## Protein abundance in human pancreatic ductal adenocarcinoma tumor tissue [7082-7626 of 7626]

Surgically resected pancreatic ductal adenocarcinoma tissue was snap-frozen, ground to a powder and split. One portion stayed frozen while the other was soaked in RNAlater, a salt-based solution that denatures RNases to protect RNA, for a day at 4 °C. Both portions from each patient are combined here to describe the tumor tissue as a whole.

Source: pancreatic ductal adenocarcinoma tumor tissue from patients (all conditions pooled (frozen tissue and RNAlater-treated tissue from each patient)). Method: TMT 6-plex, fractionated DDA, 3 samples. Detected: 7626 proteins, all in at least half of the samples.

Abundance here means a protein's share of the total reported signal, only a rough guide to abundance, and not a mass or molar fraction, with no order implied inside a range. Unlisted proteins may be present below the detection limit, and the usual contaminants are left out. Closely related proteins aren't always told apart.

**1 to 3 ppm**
ATP-binding cassette sub-family A member 2 (ABCA2); Lysosomal cobalamin transporter ABCD4 (ABCD4); 1-acylglycerol-3-phosphate O-acyltransferase ABHD5 (ABHD5); Monoacylglycerol lipase ABHD6 (ABHD6); Actin-binding LIM protein 2 (ABLIM2); Histo-blood group ABO system transferase (ABO); Adenylate cyclase type 9 (ADCY9); Adhesion G protein-coupled receptor E2 (ADGRE2); Transcription factor Gibbin (AHDC1); AFG2-interacting ribosome maturation factor (AIRIM); Dol-P-Man:Man(5)GlcNAc(2)-PP-Dol alpha-1,3-mannosyltransferase (ALG3); Alpha-ketoglutarate-dependent dioxygenase alkB homolog 7, mitochondrial (ALKBH7); Amphiphysin (AMPH); Anaphase-promoting complex subunit 10 (ANAPC10); Protein angel homolog 2 (ANGEL2); Serine/threonine-protein phosphatase 6 regulatory ankyrin repeat subunit A (ANKRD28); Arginase-1 (ARG1); Rho GTPase-activating protein 32 (ARHGAP32); ADP-ribosylation factor-like protein 6-interacting protein 4 (ARL6IP4); Ankyrin repeat and SOCS box protein 6 (ASB6); Cysteine protease ATG4C (ATG4C).
Polyamine-transporting ATPase 13A2 (ATP13A2); Advillin (AVIL); BBSome complex member BBS5 (BBS5); HMG box transcription factor BBX (BBX); Breast cancer anti-estrogen resistance protein 3 (BCAR3); Cholinesterase (BCHE); Bridge-like lipid transfer protein family member 2 (BLTP2); Bridge-like lipid transfer protein family member 3B (BLTP3B); Bone morphogenetic protein 8A (BMP8A/BMP8B); BolA-like protein 1 (BOLA1); Bromodomain-containing protein 7 (BRD7); Bromodomain-containing protein 9 (BRD9); BTB/POZ domain-containing protein 1 (BTBD1); Uncharacterized protein C11orf98 (C11orf98); Protein C19orf12 (C19orf12); UPF0688 protein C1orf174 (C1orf174); Mitochondrial protein C2orf69 (C2orf69); Calmodulin-regulated spectrin-associated protein 3 (CAMSAP3); Calpain-15 (CAPN15); Calpain-9 (CAPN9); Caspase recruitment domain-containing protein 16 (CARD16).
Coiled-coil domain-containing protein 12 (CCDC12); Cyclin-Y-like protein 1 (CCNYL1); C-C chemokine receptor-like 2 (CCRL2); CD209 antigen (CD209); Myeloid cell surface antigen CD33 (CD33); T-cell surface glycoprotein CD3 epsilon chain (CD3E); Early activation antigen CD69 (CD69); Serine/threonine-protein kinase MRCK gamma (CDC42BPG); Cyclin-dependent kinase inhibitor 1B (CDKN1B); Cell adhesion molecule CEACAM1 (CEACAM1); Centrosomal protein of 192 kDa (CEP192); Centrosomal protein of 41 kDa (CEP41); Ceramide synthase 4 (CERS4); Chondroitin sulfate glucuronyltransferase (CHPF2); Carbohydrate sulfotransferase 12 (CHST12); Carbohydrate sulfotransferase 3 (CHST3); C-type lectin domain family 12 member A (CLEC12A); Protein CLEC16A (CLEC16A); Beta-Ala-His dipeptidase (CNDP1); Coilin (COIL); COMM domain-containing protein 10 (COMMD10).
Complement receptor type 1 (CR1); Cysteine-rich motor neuron 1 protein (CRIM1); CREB-regulated transcription coactivator 2 (CRTC2); Cytohesin-2 (CYTH2); Discoidin, CUB and LCCL domain-containing protein 2 (DCBLD2); D-aspartate oxidase (DDO); ATP-dependent DNA helicase DDX31 (DDX31); ATP-dependent RNA helicase DDX55 (DDX55); Protein DENND6A (DENND6A); Deubiquitinase DESI2 (DESI2); Probable ATP-dependent RNA helicase DHX40 (DHX40); ATP-dependent RNA helicase DHX58 (DHX58); DnaJ homolog subfamily B member 9 (DNAJB9); Diphthine--ammonia ligase (DPH6); Dihydropyrimidinase-related protein 4 (DPYSL4); Dual serine/threonine and tyrosine protein kinase (DSTYK); Segment polarity protein dishevelled homolog DVL-2 (DVL2); EF-hand calcium-binding domain-containing protein 7 (EFCAB7); Histone-lysine N-methyltransferase EHMT1 (EHMT1); Eukaryotic translation initiation factor 4E-binding protein 2 (EIF4EBP2); Eukaryotic translation initiation factor 4E transporter (EIF4ENIF1).
Histone acetyltransferase p300 (EP300); Ephrin type-A receptor 3 (EPHA3); Splicing factor ESS-2 homolog (ESS2); Protein EVI2B (EVI2B); Fatty acid desaturase 3 (FADS3); Protein FAM185A (FAM185A); Extracellular serine/threonine protein kinase FAM20C (FAM20C); Fc receptor-like protein 5 (FCRL5); FYVE, RhoGEF and PH domain-containing protein 2 (FGD2); FYVE, RhoGEF and PH domain-containing protein 6 (FGD6); Fibroblast growth factor 1 (FGF1); FHF complex subunit HOOK-interacting protein 1B (FHIP1B); Formin-1 (FMN1); Forkhead box protein P1 (FOXP1); GRB2-associated-binding protein 1 (GAB1); Neutral alpha-glucosidase C (GANC); ADP-ribosylation factor-binding protein GGA3 (GGA3); Golgi reassembly-stacking protein 1 (GORASP1); GPN-loop GTPase 1 (GPN1); GPN-loop GTPase 3 (GPN3); G-protein-signaling modulator 1 (GPSM1).
Glucoside xylosyltransferase 2 (GXYLT2); HAUS augmin-like complex subunit 8 (HAUS8); Hemoglobin subunit theta-1 (HBQ1); Histone deacetylase 8 (HDAC8); E3 ISG15--protein ligase HERC5 (HERC5); Hepatocyte growth factor (HGF); HMG domain-containing protein 4 (HMGXB4); BLOC-2 complex member HPS5 (HPS5); BLOC-2 complex member HPS6 (HPS6); Inhibitor of Bruton tyrosine kinase (IBTK); Interferon-induced protein 44-like (IFI44L); Intraflagellar transport protein 81 homolog (IFT81); Immunoglobulin superfamily member 6 (IGSF6); Interleukin-6 receptor subunit beta (IL6ST); Type II inositol 1,4,5-trisphosphate 5-phosphatase (INPP5B); Integrin beta-8 (ITGB8); Integral membrane protein 2C (ITM2C); Katanin p60 ATPase-containing subunit A1 (KATNA1); BTB/POZ domain-containing protein KCTD3 (KCTD3); Lysine-specific demethylase 5A (KDM5A); Lysine-specific demethylase 6A (KDM6A/UTY).
Kelch-like ECH-associated protein 1 (KEAP1); Kinesin-like protein KIF16B (KIF16B); Kelch-like protein 26 (KLHL26); Lethal(3)malignant brain tumor-like protein 3 (L3MBTL3); La-related protein 1B (LARP1B); Leukocyte immunoglobulin-like receptor subfamily B member 4 (LILRB4); Protein LSM14 homolog B (LSM14B); Protein LTV1 homolog (LTV1); Mitotic spindle assembly checkpoint protein MAD2A (MAD2L1); Dual specificity mitogen-activated protein kinase kinase 6 (MAP2K6); Myc-associated zinc finger protein (MAZ); Membrane-bound transcription factor site-2 protease (MBTPS2); Microspherule protein 1 (MCRS1); Hepatocyte growth factor receptor (MET); Alpha-1,3-mannosyl-glycoprotein 4-beta-N-acetylglucosaminyltransferase A (MGAT4A); Mitochondrial genome maintenance exonuclease 1 (MGME1); Matrix Gla protein (MGP); Uroporphyrinogen-III synthase (Mgu); E3 ubiquitin-protein ligase MIB2 (MIB2); Uncharacterized protein MISP3 (MISP3); Muskelin (MKLN1).
Matrix metalloproteinase-23 (MMP23B); Matrix metalloproteinase-28 (MMP28); Multiple myeloma tumor-associated protein 2 (MMTAG2); CDK-activating kinase assembly factor MAT1 (MNAT1); MOB kinase activator 3B (MOB3B); Metallophosphoesterase 1 (MPPE1); Large ribosomal subunit protein bL35m (MRPL35); Mitochondrial ribosome-associated GTPase 1 (MTG1); Bifunctional methylenetetrahydrofolate dehydrogenase/cyclohydrolase, mitochondrial (MTHFD2); Phosphatidylinositol-3,5-bisphosphate 3-phosphatase MTMR3 (MTMR3); Mucin-6 (MUC6); Multivesicular body subunit 12B (MVB12B); Neuron navigator 2 (NAV2); Neural cell adhesion molecule 2 (NCAM2); Protein NDRG3 (NDRG3); NADH dehydrogenase (ubiquinone) complex I, assembly factor 6 (NDUFAF6); Neurofilament heavy polypeptide (NEFH); Nuclear factor related to kappa-B-binding protein (NFRKB); Nuclear transcription factor Y subunit alpha (NFYA); Nucleoplasmin-3 (NPM3); Protein FAN (NSMAF).
5-cytosine rRNA methyltransferase NSUN4 (NSUN4); Netrin-4 (NTN4); Mitochondrial coenzyme A diphosphatase NUDT8 (NUDT8); NTF2-related export protein 1 (NXT1); Obscurin-like protein 1 (OBSL1); PAN2-PAN3 deadenylation complex subunit PAN3 (PAN3); cAMP and cAMP-inhibited cGMP 3',5'-cyclic phosphodiesterase 10A (PDE10A); High affinity cAMP-specific and IBMX-insensitive 3',5'-cyclic phosphodiesterase 8A (PDE8A); GPI-N-acetylgalactosamine transferase PGAP4 (PGAP4); Gastricsin (PGC); Phosphoglycerate kinase 2 (PGK2); CDP-diacylglycerol--glycerol-3-phosphate 3-phosphatidyltransferase, mitochondrial (PGS1); Pleckstrin homology-like domain family A member 1 (PHLDA1); Phytanoyl-CoA hydroxylase-interacting protein-like (PHYHIPL); E3 SUMO-protein ligase PIAS1 (PIAS1); GPI alpha-1,2-mannosyltransferase 3 (PIGB); Phosphatidylinositol N-acetylglucosaminyltransferase subunit Q (PIGQ); E3 ubiquitin-protein ligase Praja-2 (PJA2); 5'-3' exonuclease PLD4 (PLD4); Myelin proteolipid protein (PLP1); Plexin domain-containing protein 1 (PLXDC1).
DNA polymerase delta subunit 4 (POLD4); DNA-directed RNA polymerases I and III subunit RPAC2 (POLR1D); DNA-directed RNA polymerase II subunit RPB9 (POLR2I); Protein O-mannose kinase (POMK); Protein O-mannosyl-transferase 1 (POMT1); Protein O-mannosyl-transferase 2 (POMT2); Neurabin-1 (PPP1R9A); Serine/threonine-protein phosphatase 2B catalytic subunit gamma isoform (PPP3CC); PR domain zinc finger protein 10 (PRDM10); Protein kinase C zeta type (PRKCZ); Protein arginine N-methyltransferase 9 (PRMT9); Peptidyl-tRNA hydrolase (PTRH1); Ras-related protein Rab-37 (RAB37); Ras-related protein Rab-6B (RAB6B); Ran-binding protein 10 (RANBP10); Ribonucleoprotein PTB-binding 2 (RAVER2); RNA-binding protein 45 (RBM45); Ras-related and estrogen-regulated growth inhibitor (RERG); Ral guanine nucleotide dissociation stimulator-like 1 (RGL1); Chaperone Ric-8B (RIC8B); Serine/threonine-protein kinase RIO1 (RIOK1).
GTP-binding protein Rit1 (RIT1); E3 ubiquitin-protein ligase RNF135 (RNF135); mRNA-capping enzyme (RNGTT); Inactive tyrosine-protein kinase transmembrane receptor ROR1 (ROR1); Splicing factor, arginine/serine-rich 19 (SCAF1); Scavenger receptor class A member 3 (SCARA3); Signal peptide, CUB and EGF-like domain-containing protein 2 (SCUBE2/SCUBE1); Protein sidekick-1 (SDK1); L-serine dehydratase/L-threonine deaminase (SDS); Vesicle-trafficking protein SEC22a (SEC22A); Secretion-regulating guanine nucleotide exchange factor (SERGEF); Protein Z-dependent protease inhibitor (SERPINA10); Serpin B10 (SERPINB10); Histone-lysine N-methyltransferase SETD1A (SETD1A); Probable helicase senataxin (SETX); Small G protein signaling modulator 3 (SGSM3); Single Ig IL-1-related receptor (SIGIRR); Sialic acid-binding Ig-like lectin 14 (SIGLEC14/SIGLEC5); Serine/threonine-protein kinase SIK3 (SIK3); Signal-induced proliferation-associated 1-like protein 2 (SIPA1L2); Mitochondrial dicarboxylate carrier (SLC25A10).
Peroxisomal membrane protein PMP34 (SLC25A17); Equilibrative nucleoside transporter 3 (SLC29A3); Neutral amino acid transporter 9 (SLC38A9); Sodium-dependent multivitamin transporter (SLC5A6); Large neutral amino acids transporter small subunit 1 (SLC7A5); Probable RNA polymerase II nuclear localization protein SLC7A6OS (SLC7A6OS); SWI/SNF-related matrix-associated actin-dependent regulator of chromatin subfamily A-like protein 1 (SMARCAL1); Single-pass membrane and coiled-coil domain-containing protein 3 (SMCO3); Nonsense-mediated mRNA decay factor SMG7 (SMG7); Small integral membrane protein 12 (SMIM12); U4/U6.U5 small nuclear ribonucleoprotein 27 kDa protein (SNRNP27); Sorting nexin-21 (SNX21); Transcription factor Sp3 (SP3); Sphingosine kinase 1 (SPHK1); Sphingosine kinase 2 (SPHK2); SRC kinase signaling inhibitor 1 (SRCIN1); Signal-transducing adaptor protein 2 (STAP2); STARD3 N-terminal-like protein (STARD3NL); STE20-related kinase adapter protein alpha (STRADA); Extracellular sulfatase Sulf-2 (SULF2); Sulfotransferase 1A4 (SULT1A4/SULT1A3).
Transcription initiation factor TFIID subunit 1-like (TAF1L/TAF1); TAF5-like RNA polymerase II p300/CBP-associated factor-associated factor 65 kDa subunit 5L (TAF5L); Transcription initiation factor TFIID subunit 7 (TAF7); Tafazzin (TAFAZZIN); TBC1 domain family member 12 (TBC1D12); TBC1 domain family member 20 (TBC1D20); T-complex protein 11-like protein 2 (TCP11L2); Tyrosyl-DNA phosphodiesterase 1 (TDP1); Telomere length regulation protein TEL2 homolog (TELO2); Transforming growth factor beta-2 proprotein (TGFB2); Thrombomodulin (THBD); Mitochondrial import inner membrane translocase subunit Tim10 (TIMM10); Transmembrane protein 131 (TMEM131); Transmembrane protein 184C (TMEM184C); Tumor necrosis factor alpha-induced protein 8-like protein 2 (TNFAIP8L2); Tumor necrosis factor receptor superfamily member 10B (TNFRSF10B); TNFAIP3-interacting protein 2 (TNIP2); TNF receptor-associated factor 5 (TRAF5); TLR4 interactor with leucine rich repeats (TRIL); E3 ubiquitin-protein ligase TRIM65 (TRIM65); TSC22 domain family protein 2 (TSC22D2).
tRNA-splicing endonuclease subunit Sen34 (TSEN34); Tetratricopeptide repeat protein 28 (TTC28); Tetratricopeptide repeat protein 33 (TTC33); Tetratricopeptide repeat protein 5 (TTC5); TELO2-interacting protein 1 homolog (TTI1); Tubulin--tyrosine ligase (TTL); Dolichyl-diphosphooligosaccharide--protein glycosyltransferase subunit TUSC3 (TUSC3); Golgi apparatus membrane protein TVP23 homolog B (TVP23B/TVP23C); S-adenosyl-L-methionine-dependent tRNA 4-demethylwyosine synthase TYW1B (TYW1B/TYW1); Ubiquitin-conjugating enzyme E2 J2 (UBE2J2); Ubinuclein-1 (UBN1); Uridine-cytidine kinase-like 1 (UCKL1); UDP-glucuronosyltransferase 1A6 (UGT1A6); U3 small nucleolar RNA-associated protein 25 homolog (UTP25); Vezatin (VEZT); Transcription cofactor vestigial-like protein 4 (VGLL4); Vimentin-type intermediate filament-associated coiled-coil protein (VMAC); Pantetheinase (VNN1); Vacuolar protein sorting-associated protein 72 homolog (VPS72); von Willebrand factor A domain-containing protein 5B2 (VWA5B2); Telomerase Cajal body protein 1 (WRAP53).
Protein WWC3 (WWC3); YEATS domain-containing protein 2 (YEATS2); YEATS domain-containing protein 4 (YEATS4); Splicing factor YJU2 (YJU2); YTH domain-containing family protein 2 (YTHDF2); Zinc finger CCCH domain-containing protein 13 (ZC3H13); Zinc finger CCHC domain-containing protein 3 (ZCCHC3); Zinc finger C3H1 domain-containing protein (ZFC3H1); Zinc finger homeobox protein 3 (ZFHX3/ZFHX4); Zinc finger protein 280D (ZNF280D); Zinc finger protein 579 (ZNF579); Zinc finger protein 787 (ZNF787); Zinc finger protein 830 (ZNF830).

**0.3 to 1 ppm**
ATP-binding cassette sub-family C member 9 (ABCC9); Alpha/beta hydrolase domain-containing protein 17A (ABHD17A); Monoacylglycerol lipase ABHD2 (ABHD2); Acyl-CoA-binding domain-containing protein 6 (ACBD6); Disintegrin and metalloproteinase domain-containing protein 15 (ADAM15); Adenylate cyclase type 3 (ADCY3); Rho guanine nucleotide exchange factor 28 (ARHGEF28); cAMP-regulated phosphoprotein 19 (ARPP19); Cyclic AMP-dependent transcription factor ATF-2 (ATF2); Autophagy-related protein 2 homolog A (ATG2A); 5-azacytidine-induced protein 2 (AZI2); Beta-1,4-galactosyltransferase 7 (B4GALT7); BAG family molecular chaperone regulator 4 (BAG4); Apoptosis regulator Bcl-2 (BCL2); Butyrophilin subfamily 2 member A1 (BTN2A1); Uncharacterized protein C14orf119 (C14orf119); Complement C1r subcomponent-like protein (C1RL); UPF0489 protein C5orf22 (C5orf22); Uncharacterized protein C6orf132 (C6orf132); Splicing factor C9orf78 (C9orf78); Caspase activity and apoptosis inhibitor 1 (CAAP1); Calcium homeostasis modulator protein 2 (CALHM2); N-acetylneuraminate (7)9-O-acetyltransferase (CASD1); Coiled-coil domain-containing protein 28A (CCDC28A); SLAM family member 5 (CD84).
Cyclin-dependent kinase 4 inhibitor B (CDKN2B); Centrosomal protein 43 (CEP43); Cocaine esterase (CES2); Cell growth regulator with EF hand domain protein 1 (CGREF1); Cyclin-dependent kinase 2-interacting protein (CINP); CLK4-associating serine/arginine rich protein (CLASRP); Protein CMSS1 (CMSS1); CKLF-like MARVEL transmembrane domain-containing protein 6 (CMTM6); Cytochrome c oxidase subunit 4 isoform 2, mitochondrial (COX4I2); Cytoplasmic polyadenylation element-binding protein 2 (CPEB2/CPEB3); Cleavage and polyadenylation specificity factor subunit 4 (CPSF4); Cardiotrophin-1 (CTF1); Cytoplasmic tRNA 2-thiolation protein 2 (CTU2); Cytochrome P450 4V2 (CYP4V2); Cytochrome P450 4X1 (CYP4X1); Disheveled-associated activator of morphogenesis 2 (DAAM2); DDB1- and CUL4-associated factor 5 (DCAF5); Probable ATP-dependent RNA helicase DDX28 (DDX28); DENN domain-containing protein 5B (DENND5B/DENND5A); DIS3-like exonuclease 1 (DIS3L); Disks large homolog 5 (DLG5); Dual oxidase maturation factor 2 (DUOXA2/DUOXA1); Transcription factor E2F4 (E2F4); Eukaryotic translation initiation factor 5A-2 (EIF5A2); Embigin (EMB).
Exostosin-1 (EXT1); Exostosin-like 3 (EXTL3); Protein FAM171A1 (FAM171A1); Protein FAM83F (FAM83F); F-box/LRR-repeat protein 15 (FBXL15); F-box only protein 44 (FBXO44); F-box/WD repeat-containing protein 8 (FBXW8); FYVE, RhoGEF and PH domain-containing protein 3 (FGD3); Fibroblast growth factor 2 (FGF2); Flavin-containing monooxygenase 5 (FMO5); Forkhead box protein J2 (FOXJ2); Ferric-chelate reductase 1 (FRRS1); GATA zinc finger domain-containing protein 1 (GATAD1); Gap junction beta-1 protein (GJB1); Glutaminase liver isoform, mitochondrial (GLS2); Genetic suppressor element 1 (GSE1); 5-taurinomethyluridine-[tRNA] synthase subunit GTPB3, mitochondrial (GTPBP3); Biotin--protein ligase (HLCS); Hyccin 2 (HYCC2); Immunoglobulin heavy variable 2-5 (IGHV2-5); Inhibitor of nuclear factor kappa-B kinase subunit epsilon (IKBKE); Chromatin-remodeling ATPase INO80 (INO80); Ras GTPase-activating-like protein IQGAP3 (IQGAP3); Interferon regulatory factor 8 (IRF8); Inositol-tetrakisphosphate 1-kinase (ITPK1).
Junctional adhesion molecule B (JAM2); Josephin-2 (JOSD2); Kelch repeat and BTB domain-containing protein 2 (KBTBD2); BTB/POZ domain-containing protein KCTD5 (KCTD5/KCTD2); Lysine-specific demethylase 4B (KDM4B); Kelch-like protein 11 (KLHL11); Kelch-like protein 42 (KLHL42); Kelch-like protein 6 (KLHL6); Keratinocyte-associated protein 3 (KRTCAP3); Phosphatidylcholine-sterol acyltransferase (LCAT); Leukocyte immunoglobulin-like receptor subfamily A member 6 (LILRA6/LILRB3); LIM and calponin homology domains-containing protein 1 (LIMCH1); Lck-interacting transmembrane adapter 1 (LIME1); LIM domain kinase 1 (LIMK1); Leucine-rich repeat-containing protein 14 (LRRC14); Leucine-rich repeat-containing protein 41 (LRRC41); Lymphocyte antigen 86 (LY86); Leucine-zipper-like transcriptional regulator 1 (LZTR1); Leucine zipper putative tumor suppressor 2 (LZTS2); Mitogen-activated protein kinase kinase kinase 3 (MAP3K3); Mitogen-activated protein kinase 8 (MAPK8); E3 ubiquitin-protein ligase MARCHF6 (MARCHF6); MAU2 chromatid cohesion factor homolog (MAU2); Muscleblind-like protein 1 (MBNL1); Mitochondrial calcium uniporter regulator 1 (MCUR1).
Mediator of RNA polymerase II transcription subunit 21 (MED21); 12S rRNA N(4)-cytidine methyltransferase METTL15 (METTL15); Beta-1,4-mannosyl-glycoprotein 4-beta-N-acetylglucosaminyltransferase (MGAT3); Alpha-1,6-mannosylglycoprotein 6-beta-N-acetylglucosaminyltransferase A (MGAT5); Myelin protein P0 (MPZ); Peptide chain release factor 1, mitochondrial (MTRF1); Maturin (MTURN); Myosin light chain 4 (MYL4); N-alpha-acetyltransferase 20 (NAA20); N-alpha-acetyltransferase 40 (NAA40); Condensin complex subunit 1 (NCAPD2); Nuclear receptor coactivator 3 (NCOA3); Nuclear factor of activated T-cells, cytoplasmic 1 (NFATC1); Protein NipSnap homolog 3B (NIPSNAP3B); Non-structural maintenance of chromosomes element 4 homolog A (NSMCE4A); NAD-capped RNA hydrolase NUDT12 (NUDT12); Protein OSCP1 (OSCP1); tRNA N6-adenosine threonylcarbamoyltransferase, mitochondrial (OSGEPL1); Polyadenylate-binding protein-interacting protein 2 (PAIP2); Pantothenate kinase 2, mitochondrial (PANK2); Dual specificity calcium/calmodulin-dependent 3',5'-cyclic nucleotide phosphodiesterase 1A (PDE1A); GPI alpha-1,4-mannosyltransferase I, stabilizing subunit (PIGX); Putative PIP5K1A and PSMD4-like protein (PIPSL); Placenta-specific protein 9 (PLAC9); Pleckstrin homology domain-containing family O member 1 (PLEKHO1).
PMS1 protein homolog 1 (PMS1); Arginine/serine-rich protein PNISR (PNISR); Pogo transposable element with KRAB domain (POGK); DNA polymerase alpha subunit B (POLA2); Inositol hexakisphosphate and diphosphoinositol-pentakisphosphate kinase 1 (PPIP5K1); Protein phosphatase Mn(2+)-dependent 1K (PPM1K); Protein phosphatase 1 regulatory subunit 14B (PPP1R14B); Serine/threonine-protein phosphatase 2A regulatory subunit B'' subunit alpha (PPP2R3A); Protein arginine N-methyltransferase 2 (PRMT2); Proteasome assembly chaperone 4 (PSMG4); Prostaglandin E synthase (PTGES); Receptor-type tyrosine-protein phosphatase U (PTPRU); Protein preY, mitochondrial (PYURF); R3H and coiled-coil domain-containing protein 1 (R3HCC1); RCC1 domain-containing protein 1 (RCCD1); Roundabout homolog 2 (ROBO2); Rab effector Noc2 (RPH3AL); Ribonuclease P protein subunit p25-like protein (RPP25L); Ribonuclease P protein subunit p30 (RPP30); Ribosomal protein S6 kinase beta-2 (RPS6KB2); RING finger and SPRY domain-containing protein 1 (RSPRY1); RUN domain-containing protein 1 (RUNDC1); Retinoic acid receptor RXR-beta (RXRB); Protein S100-B (S100B); Store-operated calcium entry-associated regulatory factor (SARAF).
Succinate dehydrogenase assembly factor 2, mitochondrial (SDHAF2); Semaphorin-4A (SEMA4A); Semaphorin-7A (SEMA7A); Vesicle transport protein SFT2C (SFT2D3); SAGA-associated factor 29 (SGF29); Endophilin-A1 (SH3GL2); Protein shisa-2 homolog (SHISA2); Solute carrier family 2, facilitated glucose transporter member 9 (SLC2A9); Choline transporter-like protein 3 (SLC44A3); Sodium/myo-inositol cotransporter (SLC5A3); Sodium/hydrogen exchanger 6 (SLC9A6); Solute carrier organic anion transporter family member 2B1 (SLCO2B1); Mothers against decapentaplegic homolog 2 (SMAD2); Protein spire homolog 1 (SPIRE1); 28S rRNA (uridine-N(3))-methyltransferase (SPOUT1); Steroid receptor RNA activator 1 (SRA1); Sin3 histone deacetylase corepressor complex component SDS3 (SUDS3); Surfeit locus protein 2 (SURF2); Transport and Golgi organization protein 6 homolog (TANGO6); TBC1 domain family member 9 (TBC1D9); TRPM8 channel-associated factor 2 (TCAF2); Transcription elongation factor A protein-like 1 (TCEAL1); Terminal nucleotidyltransferase 4B (TENT4B); Transcription factor EB (TFEB); Thrombospondin type-1 domain-containing protein 7A (THSD7A).
Transmembrane protein 101 (TMEM101); Transmembrane protein 143 (TMEM143); Endosomal/lysosomal proton channel TMEM175 (TMEM175); DNA topoisomerase 2-binding protein 1 (TOPBP1); Taperin (TPRN); TNF receptor-associated factor 4 (TRAF4); Telomerase RNA component interacting RNase (TRIR); tRNA dimethylallyltransferase (TRIT1); 18S rRNA aminocarboxypropyltransferase (TSR3); E3 ubiquitin-protein ligase TTC3 (TTC3); TELO2-interacting protein 2 (TTI2); Gamma-tubulin complex component 6 (TUBGCP6); Protein unc-119 homolog A (UNC119); Ubiquinol-cytochrome c reductase complex assembly factor 2 (UQCC2); Ubiquitin carboxyl-terminal hydrolase 30 (USP30); Serine/threonine-protein kinase VRK3 (VRK3); Actin-binding protein WASF1 (WASF1); WD repeat-containing protein 55 (WDR55); tRNA (34-2'-O)-methyltransferase regulator WDR6 (WDR6); WD and tetratricopeptide repeats protein 1 (WDTC1); WW domain-containing transcription regulator protein 1 (WWTR1); Y-box-binding protein 3 (YBX3); Zinc finger and BTB domain-containing protein 14 (ZBTB14); Zinc finger E-box-binding homeobox 1 (ZEB1); Protein zer-1 homolog (ZER1).
Zinc fingers and homeoboxes protein 1 (ZHX1); Zinc finger protein 148 (ZNF148); Zinc finger protein 618 (ZNF618).

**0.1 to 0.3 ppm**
ATP-binding cassette sub-family C member 10 (ABCC10); Actin-related protein 5 (ACTR5); Retinal dehydrogenase 2 (ALDH1A2); Aldehyde dehydrogenase, dimeric NADP-preferring (ALDH3A1); Rho GTPase-activating protein 21 (ARHGAP21); Bridge-like lipid transfer protein family member 3A (BLTP3A); Calcium/calmodulin-dependent protein kinase type II subunit beta (CAMK2B); Protein CASC3 (CASC3); Caspase-9 (CASP9); Centrosomal protein of 112 kDa (CEP112); Connector enhancer of kinase suppressor of ras 1 (CNKSR1); Eukaryotic translation initiation factor 2-alpha kinase 3 (EIF2AK3); Ectonucleoside triphosphate diphosphohydrolase 7 (ENTPD7); Band 4.1-like protein 4B (EPB41L4B); Kinesin-like protein KIF7 (KIF7); Leucine-rich melanocyte differentiation-associated protein (LRMDA); Male-specific lethal 1 homolog (MSL1); Nck-associated protein 5-like (NCKAP5L); Nitric oxide synthase 3 (NOS3); Origin recognition complex subunit 2 (ORC2).
cGMP-dependent 3',5'-cyclic phosphodiesterase (PDE2A); 3',5'-cyclic-AMP phosphodiesterase 4D (PDE4D); Phosphatidylinositol N-acetylglucosaminyltransferase subunit A (PIGA); DNA polymerase epsilon subunit 3 (POLE3); 5'-AMP-activated protein kinase subunit gamma-2 (PRKAG2); RCC1 and BTB domain-containing protein 2 (RCBTB2); E3 ubiquitin-protein ligase NRDP1 (RNF41); Serine/Arginine-related protein 53 (RSRC1); Tubulin gamma-2 chain (TUBG2); Uracil phosphoribosyltransferase homolog (UPRT).

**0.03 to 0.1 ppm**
Glutamate receptor ionotropic, delta-1 (GRID1); Myotubularin-related protein 11 (MTMR11); Rap guanine nucleotide exchange factor 6 (RAPGEF6); Transmembrane protein 14C (TMEM14C); Testis-specific Y-encoded-like protein 1 (TSPYL1).